**Pseudoalteromonas sp. 13-15 proteins 20 minutes after infection with siphophage PSA-HS2 versus uninfected cells**

Pseudoalteromonas sp. 13-15 was infected with PSA-HS2, a siphovirus with predicted lysogeny genes, at a multiplicity of about five, and compared with uninfected cultures sampled at the same time. Time is counted from the dilution step that follows 15 minutes of adsorption. The latent period is about 60 minutes.

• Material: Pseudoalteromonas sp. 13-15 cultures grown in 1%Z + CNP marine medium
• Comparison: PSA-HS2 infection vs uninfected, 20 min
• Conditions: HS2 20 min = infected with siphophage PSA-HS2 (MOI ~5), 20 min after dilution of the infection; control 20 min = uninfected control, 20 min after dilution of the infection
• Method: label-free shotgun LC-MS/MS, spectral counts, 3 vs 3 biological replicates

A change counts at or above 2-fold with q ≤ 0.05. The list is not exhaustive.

Of 2260 proteins tested, 13 were higher and none lower in “HS2 20 min” than in “control 20 min”.

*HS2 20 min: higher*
• HS2_6frm_24854:25342_rev; 50×, 3/3 agree
• HS2_6frm_6805:7575_fwd; 30×, 3/3 agree
• HS2_6frm_25329:26024_rev; 23×, 3/3 agree
• hypothetical protein (ATS72_16330); 2.6×, 3/3 agree
• ribonucleoside-diphosphate reductase subunit alpha (ATS72_04170); 2.5×, 3/3 agree

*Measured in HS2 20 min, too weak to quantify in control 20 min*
• HS2_6frm_34068:34934_fwd; 3/3 replicates
• HS2_6frm_24371:24853_rev; 3/3 replicates
• HS2_6frm_10634:10993_rev; 3/3 replicates
• HS2_6frm_32966:33580_fwd; 3/3 replicates
• HS2_6frm_35554:35946_fwd; 3/3 replicates
• HS2_6frm_20478:22427_fwd; 3/3 replicates
• HS2_6frm_36611:37018_fwd; 3/3 replicates
• HS2_6frm_22458:22979_rev; 3/3 replicates

Nearly all of the increases are phage-encoded proteins, named by their coordinates in the phage genome. The host proteome is otherwise little changed. One host exception is the alpha subunit of ribonucleoside-diphosphate reductase, which makes the deoxynucleotides needed for DNA replication; the phage does not encode this enzyme itself.